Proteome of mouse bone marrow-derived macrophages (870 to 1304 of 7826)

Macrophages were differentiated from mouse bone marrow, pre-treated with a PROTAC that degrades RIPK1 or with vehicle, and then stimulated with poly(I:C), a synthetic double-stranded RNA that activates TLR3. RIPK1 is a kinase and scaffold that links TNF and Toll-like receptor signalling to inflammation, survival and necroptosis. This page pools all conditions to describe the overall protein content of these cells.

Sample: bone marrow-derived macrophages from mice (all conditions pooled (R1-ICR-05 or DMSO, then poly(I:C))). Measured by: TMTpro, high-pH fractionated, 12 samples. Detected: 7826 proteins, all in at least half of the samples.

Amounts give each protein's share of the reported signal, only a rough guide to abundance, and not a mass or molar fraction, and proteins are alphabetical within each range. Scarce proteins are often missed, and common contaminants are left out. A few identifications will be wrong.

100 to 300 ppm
• Abcb7, Iron-sulfur clusters transporter ABCB7, mitochondrial
• Abi1, Abl interactor 1
• Abr, Active breakpoint cluster region-related protein
• Acad9, Complex I assembly factor ACAD9, mitochondrial
• Acadl, Long-chain specific acyl-CoA dehydrogenase, mitochondrial
• Acadm, Medium-chain specific acyl-CoA dehydrogenase, mitochondrial
• Acads, Short-chain specific acyl-CoA dehydrogenase, mitochondrial
• Acadsb, Short/branched chain specific acyl-CoA dehydrogenase, mitochondrial
• Acadvl, Very long-chain specific acyl-CoA dehydrogenase, mitochondrial
• Acot7, Cytosolic acyl coenzyme A thioester hydrolase
• Acot9, Acyl-coenzyme A thioesterase 9, mitochondrial
• Acsl1, Long-chain-fatty-acid--CoA ligase 1
• Acsl5, Long-chain-fatty-acid--CoA ligase 5
• Actr10, Actin-related protein 10
• Adam17, Disintegrin and metalloproteinase domain-containing protein 17
• Adar, Double-stranded RNA-specific adenosine deaminase
• Afg3l2, Mitochondrial inner membrane m-AAA protease component AFG3L2
• Aif1, Allograft inflammatory factor 1
• Aifm1, Apoptosis-inducing factor 1, mitochondrial
• Aimp1, Aminoacyl tRNA synthase complex-interacting multifunctional protein 1
• Akap13, A-kinase anchor protein 13
• Akap8, A-kinase anchor protein 8
• Aldh1l1, Cytosolic 10-formyltetrahydrofolate dehydrogenase
• Aldh3b1, Aldehyde dehydrogenase family 3 member B1
• Aldoc, Fructose-bisphosphate aldolase C
• Ampd3, AMP deaminase 3
• Anp32a, Acidic leucine-rich nuclear phosphoprotein 32 family member A
• Apeh, Acylamino-acid-releasing enzyme
• Appl2, DCC-interacting protein 13-beta
• Aprt, Adenine phosphoribosyltransferase
• Aqr, RNA helicase aquarius
• Arfgef2, Brefeldin A-inhibited guanine nucleotide-exchange protein 2
• Arhgap30, Rho GTPase-activating protein 30
• Atad2, ATPase family AAA domain-containing protein 2
• Atad3a, ATPase family AAA domain-containing protein 3A
• Atg7, Ubiquitin-like modifier-activating enzyme ATG7
• Atl3, Atlastin-3
• Atp13a1, Endoplasmic reticulum transmembrane helix translocase
• Atp1b3, Sodium/potassium-transporting ATPase subunit beta-3
• Atp5f1c, ATP synthase F(1) complex subunit gamma, mitochondrial
• Atp5pb, ATP synthase peripheral stalk subunit b, mitochondrial
• Atp5pd, ATP synthase peripheral stalk subunit d, mitochondrial
• Bin1, Myc box-dependent-interacting protein 1
• Bod1l, Biorientation of chromosomes in cell division protein 1-like 1
• Btk, Tyrosine-protein kinase BTK
• Bub3, Mitotic checkpoint protein BUB3
• Cab39, Calcium-binding protein 39
• Capza1, F-actin-capping protein subunit alpha-1
• Casp1, Caspase-1
• Casp8, Caspase-8
• Cbr1, Carbonyl reductase [NADPH] 1
• Cbr2, Carbonyl reductase [NADPH] 2
• Cbx3, Chromobox protein homolog 3
• Cc2d1a, Coiled-coil and C2 domain-containing protein 1A
• Cc2d1b, Coiled-coil and C2 domain-containing protein 1B
• Ccdc22, Coiled-coil domain-containing protein 22
• Cd180, CD180 antigen
• Cd44, CD44 antigen
• Cdk11b, Cyclin-dependent kinase 11B
• Cenpe, Centromere-associated protein E
• Cert1, Ceramide transfer protein
• Chchd3, MICOS complex subunit Mic19
• Cherp, Calcium homeostasis endoplasmic reticulum protein
• Chil3, Chitinase-like protein 3
• Chmp4b, Charged multivesicular body protein 4b
• Chordc1, Cysteine and histidine-rich domain-containing protein 1
• Clasp2, CLIP-associating protein 2
• Clint1, Clathrin interactor 1
• Cluh, Clustered mitochondria protein homolog
• Cmas, N-acylneuraminate cytidylyltransferase
• Cmpk1, UMP-CMP kinase
• Cmtr1, Cap-specific mRNA (nucleoside-2'-O-)-methyltransferase 1
• Col1a1, Collagen alpha-1(I) chain
• Colgalt1, Procollagen galactosyltransferase 1
• Cope, Coatomer subunit epsilon
• Cops2, COP9 signalosome complex subunit 2
• Cops4, COP9 signalosome complex subunit 4
• Cox5a, Cytochrome c oxidase subunit 5A, mitochondrial
• Cox5b, Cytochrome c oxidase subunit 5B, mitochondrial
• Cpd, Carboxypeptidase D
• Cpsf1, Cleavage and polyadenylation specificity factor subunit 1
• Cpt1a, Carnitine O-palmitoyltransferase 1, liver isoform
• Csk, Tyrosine-protein kinase CSK
• Ctcf, Transcriptional repressor CTCF
• Ctnnbl1, Beta-catenin-like protein 1
• Cttnbp2nl, CTTNBP2 N-terminal-like protein
• Cul2, Cullin-2
• Cyb5r3, NADH-cytochrome b5 reductase 3
• Cybb, NADPH oxidase 2
• Cyrib, CYFIP-related Rac1 interactor B
• Dbi, Acyl-CoA-binding protein
• Ddx3x, ATP-dependent RNA helicase DDX3X
• Ddx42, ATP-dependent RNA helicase DDX42
• Dgkz, Diacylglycerol kinase zeta
• Dido1, Death-inducer obliterator 1
• Dis3, Exosome complex exonuclease RRP44
• Dlst, Dihydrolipoyllysine-residue succinyltransferase component of 2-oxoglutarate dehydrogenase complex, mitochondrial
• Dnaja1, DnaJ homolog subfamily A member 1
• Dnaja2, DnaJ homolog subfamily A member 2
• Dnajb1, DnaJ homolog subfamily B member 1
• Dnajb11, DnaJ homolog subfamily B member 11
• Dnajc8, DnaJ homolog subfamily C member 8
• Dnpep, Aspartyl aminopeptidase
• Drg1, Developmentally-regulated GTP-binding protein 1
• Dtx3l, E3 ubiquitin-protein ligase DTX3L
• Dync1i2, Cytoplasmic dynein 1 intermediate chain 2
• Edf1, Endothelial differentiation-related factor 1
• Ehbp1l1, EH domain-binding protein 1-like protein 1
• Eif2a, Eukaryotic translation initiation factor 2A
• Eif3j2, Eukaryotic translation initiation factor 3 subunit J-B
• Eif3l, Eukaryotic translation initiation factor 3 subunit L
• Eif4a1, Eukaryotic initiation factor 4A-I
• Eif4a3, Eukaryotic initiation factor 4A-III
• Elavl1, ELAV-like protein 1
• Elmo2, Engulfment and cell motility protein 2
• Emb, Embigin
• Emc1, ER membrane protein complex subunit 1
• Epb41, Protein 4.1
• Eps15l1, Epidermal growth factor receptor substrate 15-like 1
• Eps8, Epidermal growth factor receptor kinase substrate 8
• Erbin, Erbin
• Erh, Enhancer of rudimentary homolog
• Erp44, Endoplasmic reticulum resident protein 44
• Etfa, Electron transfer flavoprotein subunit alpha, mitochondrial
• Etfdh, Electron transfer flavoprotein-ubiquinone oxidoreductase, mitochondrial
• Exoc5, Exocyst complex component 5
• Exoc8, Exocyst complex component 8
• Exosc10, Exosome complex component 10
• FAM120A, Constitutive coactivator of PPAR-gamma-like protein 1
• Farsa, Phenylalanine--tRNA ligase alpha subunit
• Farsb, Phenylalanine--tRNA ligase beta subunit
• Fbl, rRNA 2'-O-methyltransferase fibrillarin
• Fen1, Flap endonuclease 1
• Fkbp5, Peptidyl-prolyl cis-trans isomerase FKBP5
• Flot1, Flotillin-1
• Fus, RNA-binding protein FUS
• Fxr1, RNA-binding protein FXR1
• G3bp1, Ras GTPase-activating protein-binding protein 1
• Gaa, Lysosomal alpha-glucosidase
• Gak, Cyclin-G-associated kinase
• Gatad2b, Transcriptional repressor p66-beta
• Gatd3, Glutamine amidotransferase-like class 1 domain-containing protein 3, mitochondrial
• Gba1, Lysosomal acid glucosylceramidase
• Gigyf2, GRB10-interacting GYF protein 2
• Gla, Alpha-galactosidase A
• Glb1, Beta-galactosidase
• Glod4, Glyoxalase domain-containing protein 4
• Gna13, Guanine nucleotide-binding protein subunit alpha-13
• Gns, N-acetylglucosamine-6-sulfatase
• Golga2, Golgin subfamily A member 2
• Gpd1l, Glycerol-3-phosphate dehydrogenase 1-like protein
• Gps1, COP9 signalosome complex subunit 1
• Grk2, Beta-adrenergic receptor kinase 1
• Grpel1, GrpE protein homolog 1, mitochondrial
• Gsdmd, Gasdermin-D
• Gspt1, Eukaryotic peptide chain release factor GTP-binding subunit ERF3A
• Gstm1, Glutathione S-transferase Mu 1
• Gsto1, Glutathione S-transferase omega-1
• Gstp1, Glutathione S-transferase P 1
• H1-1, Histone H1.1
• H1-2, Histone H1.2
• H6pd, GDH/6PGL endoplasmic bifunctional protein
• Hadh, Hydroxyacyl-coenzyme A dehydrogenase, mitochondrial
• Hadhb, Trifunctional enzyme subunit beta, mitochondrial
• Heatr5a, HEAT repeat-containing protein 5A
• Hectd1, E3 ubiquitin-protein ligase HECTD1
• Helb, DNA helicase B
• Hmga1, High mobility group protein HMG-I/HMG-Y
• Hmgn2, Non-histone chromosomal protein HMG-17
• Hnrnpa0, Heterogeneous nuclear ribonucleoprotein A0
• Hnrnpll, Heterogeneous nuclear ribonucleoprotein L-like
• Hook3, Protein Hook homolog 3
• Hprt1, Hypoxanthine-guanine phosphoribosyltransferase
• Hsd17b11, Estradiol 17-beta-dehydrogenase 11
• Iars2, Isoleucine--tRNA ligase, mitochondrial
• Idh3g, Isocitrate dehydrogenase [NAD] subunit gamma 1, mitochondrial
• Ifit3, Interferon-induced protein with tetratricopeptide repeats 3
• Ilf3, Interleukin enhancer-binding factor 3
• Ilk, Scaffold protein ILK
• Impa1, Inositol monophosphatase 1
• Inf2, Inverted formin-2
• Ipo7, Importin-7
• Irgm1, Immunity-related GTPase family M protein 1
• Itga6, Integrin alpha-6
• Jak1, Tyrosine-protein kinase JAK1
• Kdm1a, Lysine-specific histone demethylase 1A
• Khdrbs1, KH domain-containing, RNA-binding, signal transduction-associated protein 1
• Kif2a, Kinesin-like protein KIF2A
• Lap3, Cytosol aminopeptidase
• Lgmn, Legumain
• Lipa, Lysosomal acid lipase/cholesteryl ester hydrolase
• Lrch4, Leucine-rich repeat and calponin homology domain-containing protein 4
• Luc7l2, Putative RNA-binding protein Luc7-like 2
• Luc7l3, Luc7-like protein 3
• Lyn, Tyrosine-protein kinase Lyn
• Macroh2a1, Core histone macro-H2A.1
• Magohb, Protein mago nashi homolog 2
• Me2, NAD-dependent malic enzyme, mitochondrial
• Mical1, [F-actin]-monooxygenase MICAL1
• Mlec, Malectin
• Mmut, Methylmalonyl-CoA mutase, mitochondrial
• Mon2, Protein MON2 homolog
• Morc3, MORC family CW-type zinc finger protein 3
• Mospd2, Motile sperm domain-containing protein 2
• Mov10, Putative helicase MOV-10
• Mpeg1, Macrophage-expressed gene 1 protein
• Mpo, Myeloperoxidase
• Mpp1, 55 kDa erythrocyte membrane protein
• Mtor, Serine/threonine-protein kinase mTOR
• Mtpn, Myotrophin
• Mycbp2, E3 ubiquitin-protein ligase MYCBP2
• Myl6, Myosin light polypeptide 6
• Nans, N-acetylneuraminate-9-phosphate synthase
• Nap1l1, Nucleosome assembly protein 1-like 1
• Nap1l4, Nucleosome assembly protein 1-like 4
• Napa, Alpha-soluble NSF attachment protein
• Napg, Gamma-soluble NSF attachment protein
• Nat10, RNA cytidine acetyltransferase
• Nbeal2, Neurobeachin-like protein 2
• Ncf4, Neutrophil cytosol factor 4
• Ndufa9, NADH dehydrogenase [ubiquinone] 1 alpha subcomplex subunit 9, mitochondrial
• Ndufv1, NADH dehydrogenase [ubiquinone] flavoprotein 1, mitochondrial
• Nek9, Serine/threonine-protein kinase Nek9
• Nemf, Ribosome quality control complex subunit NEMF
• Nln, Neurolysin, mitochondrial
• Nmt1, Glycylpeptide N-tetradecanoyltransferase 1
• Npc1, NPC intracellular cholesterol transporter 1
• Npc2, NPC intracellular cholesterol transporter 2
• Nploc4, Nuclear protein localization protein 4 homolog
• Nqo2, Ribosyldihydronicotinamide dehydrogenase [quinone]
• Nsd2, Histone-lysine N-methyltransferase NSD2
• Nsun2, RNA cytosine C(5)-methyltransferase NSUN2
• Nub1, NEDD8 ultimate buster 1
• Nup155, Nuclear pore complex protein Nup155
• Nup210, Nuclear pore membrane glycoprotein 210
• Nup214, Nuclear pore complex protein Nup214
• Oas1a, 2'-5'-oligoadenylate synthase 1A
• Ogt, UDP-N-acetylglucosamine--peptide N-acetylglucosaminyltransferase 110 kDa subunit
• Ola1, Obg-like ATPase 1
• Osbpl9, Oxysterol-binding protein-related protein 9
• Ostf1, Osteoclast-stimulating factor 1
• P4ha1, Prolyl 4-hydroxylase subunit alpha-1
• Palld, Palladin
• Park7, Parkinson disease protein 7 homolog
• Parp3, Protein mono-ADP-ribosyltransferase PARP3
• Parp4, Protein mono-ADP-ribosyltransferase PARP4
• Parp9, Protein mono-ADP-ribosyltransferase PARP9
• Pbrm1, Protein polybromo-1
• Pcca, Propionyl-CoA carboxylase alpha chain, mitochondrial
• Pck2, Phosphoenolpyruvate carboxykinase [GTP], mitochondrial
• Pcnt, Pericentrin
• Pcyt1a, Choline-phosphate cytidylyltransferase A
• Pdap1, 28 kDa heat- and acid-stable phosphoprotein
• Pdha1, Pyruvate dehydrogenase E1 component subunit alpha, somatic form, mitochondrial
• Pdlim5, PDZ and LIM domain protein 5
• Pdxdc1, Pyridoxal-dependent decarboxylase domain-containing protein 1
• Pdxk, Pyridoxal kinase
• Pepd, Xaa-Pro dipeptidase
• Pfkl, ATP-dependent 6-phosphofructokinase, liver type
• Phgdh, D-3-phosphoglycerate dehydrogenase
• Pik3ap1, Phosphoinositide 3-kinase adapter protein 1
• Pik3c2a, Phosphatidylinositol 4-phosphate 3-kinase C2 domain-containing subunit alpha
• Pik3c3, Phosphatidylinositol 3-kinase catalytic subunit type 3
• Pik3cg, Phosphatidylinositol 4,5-bisphosphate 3-kinase catalytic subunit gamma isoform
• Pik3r4, Phosphoinositide 3-kinase regulatory subunit 4
• Pla2g4a, Cytosolic phospholipase A2
• Plcb3, 1-phosphatidylinositol 4,5-bisphosphate phosphodiesterase beta-3
• Plek, Pleckstrin
• Plod3, Multifunctional procollagen lysine hydroxylase and glycosyltransferase LH3
• Pml, Protein PML
• Pmpca, Mitochondrial-processing peptidase subunit alpha
• Pola1, DNA polymerase alpha catalytic subunit
• Pold1, DNA polymerase delta catalytic subunit
• Ppp1r18, Phostensin
• Ppp1r21, Protein phosphatase 1 regulatory subunit 21
• Ppp1r7, Protein phosphatase 1 regulatory subunit 7
• Ppp2r2a, Serine/threonine-protein phosphatase 2A 55 kDa regulatory subunit B alpha isoform
• Ppp5c, Serine/threonine-protein phosphatase 5
• Prdx2, Peroxiredoxin-2
• Prkaa1, 5'-AMP-activated protein kinase catalytic subunit alpha-1
• Prkcb, Protein kinase C beta type
• Prkcsh, Glucosidase 2 subunit beta
• Prp4k, Serine/threonine-protein kinase PRP4 homolog
• Prpf19, Pre-mRNA-processing factor 19
• Prpf3, U4/U6 small nuclear ribonucleoprotein Prp3
• Psma2, Proteasome subunit alpha type-2
• Psma4, Proteasome subunit alpha type-4
• Psmb7, Proteasome subunit beta type-7
• Psmb8, Proteasome subunit beta type-8
• Psmd11, 26S proteasome non-ATPase regulatory subunit 11
• Psmd4, 26S proteasome non-ATPase regulatory subunit 4
• Psmd8, 26S proteasome non-ATPase regulatory subunit 8
• Psme2, Proteasome activator complex subunit 2
• Ptges3, Prostaglandin E synthase 3
• Ptpn23, Tyrosine-protein phosphatase non-receptor type 23
• Pycard, Apoptosis-associated speck-like protein containing a CARD
• Qki, KH domain-containing RNA-binding protein QKI
• Rab11fip5, Rab11 family-interacting protein 5
• Rab18, Ras-related protein Rab-18
• Rab3gap1, Rab3 GTPase-activating protein catalytic subunit
• Rabep1, Rab GTPase-binding effector protein 1
• Rabggta, Geranylgeranyl transferase type-2 subunit alpha
• Rai14, Ankycorbin
• Rap1gds1, Rap1 GTPase-GDP dissociation stimulator 1
• Rasa3, Ras GTPase-activating protein 3
• Rasa4, Ras GTPase-activating protein 4
• Rfc1, Replication factor C subunit 1
• Rfc4, Replication factor C subunit 4
• Ripk3, Receptor-interacting serine/threonine-protein kinase 3
• Rnasel, 2-5A-dependent ribonuclease
• Rnf40, E3 ubiquitin-protein ligase BRE1B
• Rpl10a, Large ribosomal subunit protein uL1
• Rpl11, Large ribosomal subunit protein uL5
• Rpl12, Large ribosomal subunit protein uL11
• Rpl18a, Large ribosomal subunit protein eL20
• Rpl26, Large ribosomal subunit protein uL24
• Rpl27, Large ribosomal subunit protein eL27
• Rpl30, Large ribosomal subunit protein eL30
• Rpl31, Large ribosomal subunit protein eL31
• Rpl34, Large ribosomal subunit protein eL34
• Rpl35, Large ribosomal subunit protein uL29
• Rpl35a, Large ribosomal subunit protein eL33
• Rpl9, Large ribosomal subunit protein uL6
• Rps15, Small ribosomal subunit protein uS19
• Rps24, Small ribosomal subunit protein eS24
• Rps25, Small ribosomal subunit protein eS25
• Rps26, Small ribosomal subunit protein eS26
• Rps27a, Ubiquitin-ribosomal protein eS31 fusion protein
• Rps6ka3, Ribosomal protein S6 kinase alpha-3
• Rraga, Ras-related GTP-binding protein A
• Rsu1, Ras suppressor protein 1
• RTRAF, RNA transcription, translation and transport factor protein
• S100a11, Protein S100-A11
• Sash1, SAM and SH3 domain-containing protein 1
• Scfd1, Sec1 family domain-containing protein 1
• Sec16a, Protein transport protein Sec16A
• Sec22b, Vesicle-trafficking protein SEC22b
• Sec63, Translocation protein SEC63 homolog
• Setd3, Actin-histidine N-methyltransferase
• Sh3bgrl3, SH3 domain-binding glutamic acid-rich-like protein 3
• Sh3bp1, SH3 domain-binding protein 1
• Sirpa, Tyrosine-protein phosphatase non-receptor type substrate 1
• Skap2, Src kinase-associated phosphoprotein 2
• Skp1, S-phase kinase-associated protein 1
• Slc25a1, Tricarboxylate transport protein, mitochondrial
• Slc25a11, Mitochondrial 2-oxoglutarate/malate carrier protein
• Slc25a4, ADP/ATP translocase 1
• Slc3a2, Amino acid transporter heavy chain SLC3A2
• Smarcc2, SWI/SNF complex subunit SMARCC2
• Smg1, Serine/threonine-protein kinase SMG1
• Snap29, Synaptosomal-associated protein 29
• Snrnp70, U1 small nuclear ribonucleoprotein 70 kDa
• Snx27, Sorting nexin-27
• Snx3, Sorting nexin-3
• Snx9, Sorting nexin-9
• Sod2, Superoxide dismutase [Mn], mitochondrial
• Sp100, Nuclear autoantigen Sp-100
• Sp110, Sp110 nuclear body protein
• Spp1, Osteopontin
• Sptlc2, Serine palmitoyltransferase 2
• Stat6, Signal transducer and transcription activator 6
• Stk4, Serine/threonine-protein kinase 4
• Strn, Striatin
• Stt3a, Dolichyl-diphosphooligosaccharide--protein glycosyltransferase subunit STT3A
• Stt3b, Dolichyl-diphosphooligosaccharide--protein glycosyltransferase subunit STT3B
• Sub1, Activated RNA polymerase II transcriptional coactivator p15
• Suclg1, Succinate--CoA ligase [ADP/GDP-forming] subunit alpha, mitochondrial
• Suclg2, Succinate--CoA ligase [GDP-forming] subunit beta, mitochondrial
• Sugt1, Protein SGT1 homolog
• Sun2, SUN domain-containing protein 2
• Supt6h, Transcription elongation factor SPT6
• Tap1, Antigen peptide transporter 1
• Tap2, Antigen peptide transporter 2
• Tapbp, Tapasin
• Tardbp, TAR DNA-binding protein 43
• Tdrd7, Tudor domain-containing protein 7
• Tecr, Very-long-chain enoyl-CoA reductase
• Thbs1, Thrombospondin-1
• Timm44, Mitochondrial import inner membrane translocase subunit TIM44
• Tm9sf2, Transmembrane 9 superfamily member 2
• Tm9sf3, Transmembrane 9 superfamily member 3
• Tmsb4x, Thymosin beta-4
• Tmx3, Protein disulfide-isomerase TMX3
• Tomm34, Mitochondrial import receptor subunit TOM34
• Tpm1, Tropomyosin alpha-1 chain
• Tpx2, Targeting protein for Xklp2
• Trappc11, Trafficking protein particle complex subunit 11
• Trim25, E3 ubiquitin/ISG15 ligase TRIM25
• Trip10, Cdc42-interacting protein 4
• Trnt1, CCA tRNA nucleotidyltransferase 1, mitochondrial
• Trpv2, Transient receptor potential cation channel subfamily V member 2
• Twf2, Twinfilin-2
• U2af2, Splicing factor U2AF 65 kDa subunit
• Ubap2l, Ubiquitin-associated protein 2-like
• Ube2k, Ubiquitin-conjugating enzyme E2 K
• Ube3a, Ubiquitin-protein ligase E3A
• Ube4b, Ubiquitin conjugation factor E4 B
• Uchl5, Ubiquitin carboxyl-terminal hydrolase isozyme L5
• Ugt1a7, UDP-glucuronosyltransferase 1A7
• Uhrf1, E3 ubiquitin-protein ligase UHRF1
• Umps, Uridine 5'-monophosphate synthase
• Uqcrc1, Cytochrome b-c1 complex subunit 1, mitochondrial
• Usp15, Ubiquitin carboxyl-terminal hydrolase 15
• Usp24, Ubiquitin carboxyl-terminal hydrolase 24
• Usp25, Ubiquitin carboxyl-terminal hydrolase 25
• Usp4, Ubiquitin carboxyl-terminal hydrolase 4
• Usp8, Ubiquitin carboxyl-terminal hydrolase 8
• Vac14, Protein VAC14 homolog
• Vapb, Vesicle-associated membrane protein-associated protein B
• Vasp, Vasodilator-stimulated phosphoprotein
• Vav3, Guanine nucleotide exchange factor VAV3
• Vcpip1, Deubiquitinating protein VCPIP1
• Vps18, Vacuolar protein sorting-associated protein 18 homolog
• Vps26a, Vacuolar protein sorting-associated protein 26A
• Vps33a, Vacuolar protein sorting-associated protein 33A
• Vps39, Vam6/Vps39-like protein
• Vps45, Vacuolar protein sorting-associated protein 45
• Vps50, Syndetin
• Vwa8, von Willebrand factor A domain-containing protein 8
• Wapl, Wings apart-like protein homolog
• Wars1, Tryptophan--tRNA ligase, cytoplasmic
• Was, Actin nucleation-promoting factor WAS
• Wasf2, Actin-binding protein WASF2
• Wbp11, WW domain-binding protein 11
• Wdr11, WD repeat-containing protein 11
• Wdr81, WD repeat-containing protein 81
• Xab2, Pre-mRNA-splicing factor SYF1
• Xpnpep1, Xaa-Pro aminopeptidase 1
• Xrn1, 5'-3' exoribonuclease 1
• Ybx1, Y-box-binding protein 1
• Ywhab, 14-3-3 protein beta/alpha
• Ywhag, 14-3-3 protein gamma
• Zc3h11a, Zinc finger CCCH domain-containing protein 11A
• Zeb2, Zinc finger E-box-binding homeobox 2
• Znf638, Zinc finger protein 638